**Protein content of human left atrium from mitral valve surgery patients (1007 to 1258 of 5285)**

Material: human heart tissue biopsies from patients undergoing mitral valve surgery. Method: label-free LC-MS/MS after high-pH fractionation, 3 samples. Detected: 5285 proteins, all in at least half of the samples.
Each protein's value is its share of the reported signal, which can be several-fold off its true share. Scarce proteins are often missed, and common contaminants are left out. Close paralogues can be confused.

1007. MTAP (methylthioadenosine phosphorylase) | 97 ppm
1008. GNAS (Guanine nucleotide-binding protein G(s) subunit alpha isoforms XLas) | 97 ppm
1009. ARPC4 (Actin-related protein 2/3 complex subunit 4) | 97 ppm
1010. HDHD2 (Haloacid dehalogenase-like hydrolase domain-containing protein 2) | 97 ppm
1011. EML2 (Echinoderm microtubule-associated protein-like 2) | 97 ppm
1012. RRAS (Ras-related protein R-Ras) | 96 ppm
1013. RTN4IP1 (NAD(P)H oxidoreductase RTN4IP1, mitochondrial) | 96 ppm
1014. PSMB5 (Proteasome subunit beta type-5) | 96 ppm
1015. RMDN1 (Regulator of microtubule dynamics protein 1) | 96 ppm
1016. RPN2 (Dolichyl-diphosphooligosaccharide--protein glycosyltransferase subunit 2) | 96 ppm
1017. ADD3 (Gamma-adducin) | 96 ppm
1018. HUWE1 (E3 ubiquitin-protein ligase HUWE1) | 96 ppm
1019. SERPINF2 (Alpha-2-antiplasmin) | 96 ppm
1020. ESYT1 (Extended synaptotagmin-1) | 96 ppm
1021. NHERF1 (Na(+)/H(+) exchange regulatory cofactor NHE-RF1) | 96 ppm
1022. GART (Trifunctional purine biosynthetic protein adenosine-3) | 95 ppm
1023. TPP1 (Tripeptidyl-peptidase 1) | 95 ppm
1024. NID1 (Nidogen-1) | 95 ppm
1025. PFKL (ATP-dependent 6-phosphofructokinase, liver type) | 95 ppm
1026. VWA8 (von Willebrand factor A domain-containing protein 8) | 95 ppm
1027. SHMT2 (Serine hydroxymethyltransferase, mitochondrial) | 95 ppm
1028. SGCA (Alpha-sarcoglycan) | 94 ppm
1029. CAND1 (Cullin-associated NEDD8-dissociated protein 1) | 94 ppm
1030. MYOC (Myocilin) | 94 ppm
1031. STRAP (Serine-threonine kinase receptor-associated protein) | 94 ppm
1032. PURA (Transcriptional activator protein Pur-alpha) | 93 ppm
1033. NUCB1 (Nucleobindin-1) | 93 ppm
1034. NDRG2 (Protein NDRG2) | 93 ppm
1035. BPNT1 (3'(2'),5'-bisphosphate nucleotidase 1) | 93 ppm
1036. UBE2V2 (Ubiquitin-conjugating enzyme E2 variant 2) | 92 ppm
1037. EIF4G1 (Eukaryotic translation initiation factor 4 gamma 1) | 92 ppm
1038. COMT (Catechol O-methyltransferase) | 92 ppm
1039. SLC25A24 (Mitochondrial adenyl nucleotide antiporter SLC25A24) | 92 ppm
1040. TBCA (Tubulin-specific chaperone A) | 91 ppm
1041. PRKAA2 (5'-AMP-activated protein kinase catalytic subunit alpha-2) | 91 ppm
1042. TXNDC17 (Thioredoxin domain-containing protein 17) | 91 ppm
1043. SCP2 (Sterol carrier protein 2) | 91 ppm
1044. DDOST (Dolichyl-diphosphooligosaccharide--protein glycosyltransferase 48 kDa subunit) | 91 ppm
1045. JPH2 (Junctophilin-2) | 90 ppm
1046. ARHGEF12 (Rho guanine nucleotide exchange factor 12) | 90 ppm
1047. XPNPEP1 (Xaa-Pro aminopeptidase 1) | 90 ppm
1048. TXNL1 (Thioredoxin-like protein 1) | 90 ppm
1049. COA3 (Cytochrome c oxidase assembly factor 3 homolog, mitochondrial) | 90 ppm
1050. NDUFB1 (NADH dehydrogenase [ubiquinone] 1 beta subcomplex subunit 1) | 89 ppm
1051. ITGA1 (Integrin alpha-1) | 89 ppm
1052. HNRNPH1 (Heterogeneous nuclear ribonucleoprotein H) | 89 ppm
1053. ACTR2 (Actin-related protein 2) | 89 ppm
1054. SORD (Sorbitol dehydrogenase) | 89 ppm
1055. MAPRE1 (Microtubule-associated protein RP/EB family member 1) | 89 ppm
1056. COPS2 (COP9 signalosome complex subunit 2) | 89 ppm
1057. MCU (Calcium uniporter protein, mitochondrial) | 89 ppm
1058. VASP (Vasodilator-stimulated phosphoprotein) | 89 ppm
1059. NEXN (Nexilin) | 89 ppm
1060. CLIP1 (CAP-Gly domain-containing linker protein 1) | 89 ppm
1061. GLS (Glutaminase kidney isoform, mitochondrial) | 88 ppm
1062. MACROD1 (ADP-ribose glycohydrolase MACROD1) | 88 ppm
1063. DPP7 (Dipeptidyl peptidase 2) | 87 ppm
1064. LYZ (Lysozyme C) | 87 ppm
1065. MACF1 (Microtubule-actin cross-linking factor 1, isoforms 1/2/3/4/5) | 87 ppm
1066. ASS1 (Argininosuccinate synthase) | 87 ppm
1067. BCAT2 (Branched-chain-amino-acid aminotransferase, mitochondrial) | 87 ppm
1068. C6 (Complement component C6) | 87 ppm
1069. C1R (complement component 1, r subcomponent) | 87 ppm
1070. LAMA4 (Laminin subunit alpha-4) | 87 ppm
1071. DYNC1LI1 (Cytoplasmic dynein 1 light intermediate chain 1) | 87 ppm
1072. PPP2CB (Serine/threonine-protein phosphatase 2A catalytic subunit beta isoform) | 87 ppm
1073. ALDH3A2 (Aldehyde dehydrogenase family 3 member A2) | 87 ppm
1074. NEDD8-MDP1 (NEDD8-MDP1 readthrough) | 87 ppm
1075. HSD17B8 ((3R)-3-hydroxyacyl-CoA dehydrogenase) | 86 ppm
1076. ANK1 (Ankyrin-1) | 86 ppm
1077. APMAP (Adipocyte plasma membrane-associated protein) | 86 ppm
1078. ERP29 (Endoplasmic reticulum resident protein 29) | 86 ppm
1079. NDUFB8 (NADH dehydrogenase [ubiquinone] 1 beta subcomplex subunit 8, mitochondrial) | 86 ppm
1080. RIDA (2-iminobutanoate/2-iminopropanoate deaminase) | 86 ppm
1081. PNPO (Pyridoxine-5'-phosphate oxidase) | 85 ppm
1082. MYO9B (Unconventional myosin-IXb) | 85 ppm
1083. C14orf105 (chromosome 14 open reading frame 105) | 85 ppm
1084. COPG1 (Coatomer subunit gamma-1) | 85 ppm
1085. PPP1R12C (Protein phosphatase 1 regulatory subunit 12C) | 84 ppm
1086. TMT1B (Thiol S-methyltransferase TMT1B) | 84 ppm
1087. TMEM43 (Transmembrane protein 43) | 84 ppm
1088. ECHDC3 (Enoyl-CoA hydratase domain-containing protein 3, mitochondrial) | 83 ppm
1089. RPL19 (Large ribosomal subunit protein eL19) | 83 ppm
1090. BRIP1 (Fanconi anemia group J protein) | 83 ppm
1091. ABCA8 (ABC-type organic anion transporter ABCA8) | 83 ppm
1092. REXO2 (Oligoribonuclease, mitochondrial) | 83 ppm
1093. CNN3 (Calponin-3) | 83 ppm
1094. YARS1 (Tyrosine--tRNA ligase, cytoplasmic) | 83 ppm
1095. RAB5B (Ras-related protein Rab-5B) | 83 ppm
1096. SKP1 (S-phase kinase-associated protein 1) | 82 ppm
1097. PTER (N-acetyltaurine hydrolase) | 82 ppm
1098. SEC31A (Protein transport protein Sec31A) | 82 ppm
1099. SQOR (Sulfide:quinone oxidoreductase, mitochondrial) | 82 ppm
1100. RAB14 (Ras-related protein Rab-14) | 82 ppm
1101. C8B (Complement component C8 beta chain) | 82 ppm
1102. NDUFA11 (NADH dehydrogenase [ubiquinone] 1 alpha subcomplex subunit 11) | 82 ppm
1103. CAND2 (Cullin-associated NEDD8-dissociated protein 2) | 81 ppm
1104. RAB10 (Ras-related protein Rab-10) | 81 ppm
1105. ANP32A (Acidic leucine-rich nuclear phosphoprotein 32 family member A) | 81 ppm
1106. KLHL41 (Kelch-like protein 41) | 81 ppm
1107. MRPS22 (Small ribosomal subunit protein mS22) | 81 ppm
1108. F12 (Coagulation factor XII) | 81 ppm
1109. PLPBP (Pyridoxal phosphate homeostasis protein) | 81 ppm
1110. CZIB (CXXC motif containing zinc binding protein) | 80 ppm
1111. HDHD5 (Haloacid dehalogenase-like hydrolase domain-containing 5) | 80 ppm
1112. RPS18 (Small ribosomal subunit protein uS13) | 80 ppm
1113. ARPC1B (Actin-related protein 2/3 complex subunit 1B) | 80 ppm
1114. C8A (Complement component C8 alpha chain) | 80 ppm
1115. VPS35 (Vacuolar protein sorting-associated protein 35) | 80 ppm
1116. ARPC3 (Actin-related protein 2/3 complex subunit 3) | 80 ppm
1117. DIABLO (diablo, IAP-binding mitochondrial protein) | 80 ppm
1118. PSMB3 (Proteasome subunit beta type-3) | 80 ppm
1119. ATP6V1B2 (V-type proton ATPase subunit B, brain isoform) | 79 ppm
1120. EPHX1 (Epoxide hydrolase 1) | 79 ppm
1121. SNX2 (Sorting nexin-2) | 79 ppm
1122. APEH (Acylamino-acid-releasing enzyme) | 79 ppm
1123. RUVBL2 (RuvB-like 2) | 79 ppm
1124. RPL21 (Large ribosomal subunit protein eL21) | 79 ppm
1125. NUBPL (Iron-sulfur cluster transfer protein NUBPL) | 79 ppm
1126. SMARCA5 (SWI/SNF-related matrix-associated actin-dependent regulator of chromatin subfamily A member 5) | 79 ppm
1127. VBP1 (Prefoldin subunit 3) | 79 ppm
1128. FDXR (ferredoxin reductase) | 79 ppm
1129. PSMB6 (Proteasome subunit beta type-6) | 79 ppm
1130. STOM (Stomatin) | 79 ppm
1131. GFM1 (Elongation factor G, mitochondrial) | 78 ppm
1132. SYNPO2 (Synaptopodin-2) | 78 ppm
1133. OPTN (Optineurin) | 78 ppm
1134. PGLS (6-phosphogluconolactonase) | 78 ppm
1135. GNPDA1 (Glucosamine-6-phosphate deaminase 1) | 78 ppm
1136. AP2A1 (AP-2 complex subunit alpha-1) | 77 ppm
1137. ACLY (ATP-citrate synthase) | 77 ppm
1138. COPB2 (Coatomer subunit beta') | 77 ppm
1139. LTBP1 (Latent-transforming growth factor beta-binding protein 1) | 77 ppm
1140. LYPLA1 (Acyl-protein thioesterase 1) | 77 ppm
1141. SYNPO (Synaptopodin) | 77 ppm
1142. RPL34 (Large ribosomal subunit protein eL34) | 77 ppm
1143. SAR1A (Small COPII coat GTPase SAR1A) | 77 ppm
1144. CCDC124 (Coiled-coil domain-containing protein 124) | 76 ppm
1145. ANG (Angiogenin) | 76 ppm
1146. SERBP1 (SERPINE1 mRNA-binding protein 1) | 76 ppm
1147. ARL6IP5 (PRA1 family protein 3) | 76 ppm
1148. PGLYRP2 (N-acetylmuramoyl-L-alanine amidase) | 76 ppm
1149. TUBA1A (Tubulin alpha-1A chain) | 76 ppm
1150. PSMD4 (26S proteasome non-ATPase regulatory subunit 4) | 76 ppm
1151. MAPRE2 (Microtubule-associated protein RP/EB family member 2) | 76 ppm
1152. NUMA1 (Nuclear mitotic apparatus protein 1) | 75 ppm
1153. LTBP4 (Latent-transforming growth factor beta-binding protein 4) | 75 ppm
1154. RBMX (RNA-binding motif protein, X chromosome) | 75 ppm
1155. MICOS13 (MICOS complex subunit MIC13) | 75 ppm
1156. MRPS5 (Small ribosomal subunit protein uS5m) | 75 ppm
1157. KPNA4 (Importin subunit alpha-3) | 75 ppm
1158. SERPINB1 (Leukocyte elastase inhibitor) | 75 ppm
1159. PRDX4 (Peroxiredoxin-4) | 75 ppm
1160. CNBP (CCHC-type zinc finger nucleic acid binding protein) | 74 ppm
1161. PSMB4 (Proteasome subunit beta type-4) | 74 ppm
1162. DYNC1I2 (Cytoplasmic dynein 1 intermediate chain 2) | 74 ppm
1163. RPL26 (Large ribosomal subunit protein uL24) | 74 ppm
1164. CSDE1 (Cold shock domain-containing protein E1) | 74 ppm
1165. AMT (Aminomethyltransferase, mitochondrial) | 74 ppm
1166. ACOT1 (Acyl-coenzyme A thioesterase 1) | 74 ppm
1167. FLOT2 (Flotillin-2) | 74 ppm
1168. COL12A1 (Collagen alpha-1(XII) chain) | 73 ppm
1169. TIMM8A (Mitochondrial import inner membrane translocase subunit Tim8 A) | 73 ppm
1170. PSMD8 (26S proteasome non-ATPase regulatory subunit 8) | 73 ppm
1171. MLEC (Malectin) | 73 ppm
1172. COL18A1 (Collagen alpha-1(XVIII) chain) | 73 ppm
1173. EIF2S1 (Eukaryotic translation initiation factor 2 subunit 1) | 73 ppm
1174. DAP3 (Small ribosomal subunit protein mS29) | 73 ppm
1175. FUBP3 (Far upstream element-binding protein 3) | 73 ppm
1176. IMPDH2 (Inosine-5'-monophosphate dehydrogenase 2) | 72 ppm
1177. RO60 (RNA-binding protein RO60) | 72 ppm
1178. PRKAG2 (5'-AMP-activated protein kinase subunit gamma-2) | 72 ppm
1179. NARS1 (Asparagine--tRNA ligase, cytoplasmic) | 72 ppm
1180. ABLIM1 (actin binding LIM protein 1) | 72 ppm
1181. BCKDHB (2-oxoisovalerate dehydrogenase subunit beta, mitochondrial) | 72 ppm
1182. ATL3 (Atlastin-3) | 72 ppm
1183. EPHX2 (Bifunctional epoxide hydrolase 2) | 72 ppm
1184. OPLAH (5-oxoprolinase) | 72 ppm
1185. RPS2 (Small ribosomal subunit protein uS5) | 72 ppm
1186. HMGCL (Hydroxymethylglutaryl-CoA lyase, mitochondrial) | 72 ppm
1187. FAH (Fumarylacetoacetase) | 72 ppm
1188. AP2M1 (AP-2 complex subunit mu) | 72 ppm
1189. MSRB2 (Methionine-R-sulfoxide reductase B2, mitochondrial) | 72 ppm
1190. SSB (Lupus La protein) | 72 ppm
1191. HSPB3 (Heat shock protein beta-3) | 71 ppm
1192. PAICS (Bifunctional phosphoribosylaminoimidazole carboxylase/phosphoribosylaminoimidazole succinocarboxamide synthetase) | 71 ppm
1193. BZW2 (eIF5-mimic protein 1) | 71 ppm
1194. SH3GLB1 (SH3-domain GRB2-like endophilin B1) | 71 ppm
1195. FKBP1A (Peptidyl-prolyl cis-trans isomerase FKBP1A) | 71 ppm
1196. RPS5 (Small ribosomal subunit protein uS7) | 71 ppm
1197. PSMD9 (26S proteasome non-ATPase regulatory subunit 9) | 71 ppm
1198. OXSM (3-oxoacyl-[acyl-carrier-protein] synthase, mitochondrial) | 70 ppm
1199. CUL5 (Cullin-5) | 70 ppm
1200. GATM (Glycine amidinotransferase, mitochondrial) | 70 ppm
1201. PTRHD1 (Putative peptidyl-tRNA hydrolase PTRHD1) | 70 ppm
1202. PPP2R2A (Serine/threonine-protein phosphatase 2A 55 kDa regulatory subunit B alpha isoform) | 70 ppm
1203. PRPS1 (Ribose-phosphate pyrophosphokinase 1) | 70 ppm
1204. C11orf54 (Ester hydrolase C11orf54) | 70 ppm
1205. PAFAH1B2 (Platelet-activating factor acetylhydrolase IB subunit alpha2) | 70 ppm
1206. SCO1 (Protein SCO1 homolog, mitochondrial) | 70 ppm
1207. STBD1 (Starch-binding domain-containing protein 1) | 70 ppm
1208. CD34 (Hematopoietic progenitor cell antigen CD34) | 70 ppm
1209. PSMD6 (26S proteasome non-ATPase regulatory subunit 6) | 69 ppm
1210. DPP3 (dipeptidyl-peptidase 3) | 69 ppm
1211. ECHDC1 (Ethylmalonyl-CoA decarboxylase) | 69 ppm
1212. NDUFB11 (NADH dehydrogenase (ubiquinone) 1 beta subcomplex, 11, 17.3kDa) | 69 ppm
1213. GPD2 (Glycerol-3-phosphate dehydrogenase, mitochondrial) | 69 ppm
1214. COBL (Protein cordon-bleu) | 69 ppm
1215. SLC8A1 (Sodium/calcium exchanger 1) | 69 ppm
1216. ARCN1 (Coatomer subunit delta) | 69 ppm
1217. GSPT1 (Eukaryotic peptide chain release factor GTP-binding subunit ERF3A) | 69 ppm
1218. PGP (Glycerol-3-phosphate phosphatase) | 68 ppm
1219. HDLBP (Vigilin) | 68 ppm
1220. COQ3 (Ubiquinone biosynthesis O-methyltransferase, mitochondrial) | 68 ppm
1221. ITGAV (Integrin alpha-V) | 68 ppm
1222. RUVBL1 (RuvB-like 1) | 68 ppm
1223. BCAM (Basal cell adhesion molecule) | 68 ppm
1224. NUDC (Nuclear migration protein nudC) | 68 ppm
1225. CYB5A (Cytochrome b5) | 68 ppm
1226. BLVRA (Biliverdin reductase A) | 68 ppm
1227. EHD3 (EH domain-containing protein 3) | 68 ppm
1228. ERLIN2 (ER lipid raft associated 2) | 68 ppm
1229. SERPINA6 (Corticosteroid-binding globulin) | 67 ppm
1230. CFI (Complement factor I) | 67 ppm
1231. IAH1 (Isoamyl acetate-hydrolyzing esterase 1 homolog) | 67 ppm
1232. TRIM4 (E3 ubiquitin-protein ligase TRIM4) | 67 ppm
1233. SPEG (Striated muscle preferentially expressed protein kinase) | 67 ppm
1234. NDUFB5 (NADH dehydrogenase [ubiquinone] 1 beta subcomplex subunit 5, mitochondrial) | 67 ppm
1235. MAT2A (S-adenosylmethionine synthase isoform type-2) | 67 ppm
1236. HPRT1 (Hypoxanthine-guanine phosphoribosyltransferase) | 67 ppm
1237. PTPA (Serine/threonine-protein phosphatase 2A activator) | 67 ppm
1238. STAT3 (Signal transducer and activator of transcription 3) | 67 ppm
1239. NAXD (ATP-dependent (S)-NAD(P)H-hydrate dehydratase) | 67 ppm
1240. CNP (2',3'-cyclic-nucleotide 3'-phosphodiesterase) | 67 ppm
1241. PAK2 (Serine/threonine-protein kinase PAK 2) | 67 ppm
1242. EIF4H (Eukaryotic translation initiation factor 4H) | 67 ppm
1243. RANBP2 (E3 SUMO-protein ligase RanBP2) | 66 ppm
1244. SRSF3 (Serine/arginine-rich splicing factor 3) | 66 ppm
1245. RHOA (Transforming protein RhoA) | 66 ppm
1246. TXLNB (Beta-taxilin) | 66 ppm
1247. BCL2L13 (BCL2-like 13 (apoptosis facilitator)) | 66 ppm
1248. C1QB (complement component 1, q subcomponent, B chain) | 66 ppm
1249. RAB1B (Ras-related protein Rab-1B) | 66 ppm
1250. TPPP (Tubulin polymerization-promoting protein) | 66 ppm
1251. NIT1 (Deaminated glutathione amidase) | 65 ppm
1252. KHSRP (Far upstream element-binding protein 2) | 65 ppm
1253. COL1A2 (Collagen alpha-2(I) chain) | 65 ppm
1254. SEC23A (Protein transport protein Sec23A) | 65 ppm
1255. TIMM13 (Mitochondrial import inner membrane translocase subunit Tim13) | 65 ppm
1256. VPS13C (vacuolar protein sorting 13 homolog C (S. cerevisiae)) | 65 ppm
1257. PDPR (Pyruvate dehydrogenase phosphatase regulatory subunit, mitochondrial) | 65 ppm
1258. ARF3 (ADP-ribosylation factor 3) | 65 ppm